Danio rerio crebbpb histone acetyltransferase [A0A8M9PNF9]

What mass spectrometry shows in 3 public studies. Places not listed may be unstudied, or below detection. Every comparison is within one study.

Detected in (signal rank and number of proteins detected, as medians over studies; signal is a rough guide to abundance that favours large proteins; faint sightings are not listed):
- PAC2 cells	no. 3800 of 6400 (1 study)
- embryo	no. 5200 of 7700 (1 study)

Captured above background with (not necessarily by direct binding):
- BONCAT (DBCO-agarose click) pull-downs from whole zebrafish larvae | AHA-labeled (4 mM, 48 h) vs unlabeled control | 6.7× (n=3)